Bos taurus DEGS1 Sphingolipid delta(4)-desaturase DES1 [Q3ZBY7]

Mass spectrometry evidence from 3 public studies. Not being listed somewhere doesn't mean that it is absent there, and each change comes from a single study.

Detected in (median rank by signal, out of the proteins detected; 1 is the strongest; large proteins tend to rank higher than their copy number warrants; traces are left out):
- MDBK cells (Bos taurus with Caprine alphaherpesvirus 1) | #1900 of 3100 (1 study)
- granulosa cells | #2600 of 4100 (1 study)
- anterior pituitary | #2600 of 3800 (1 study)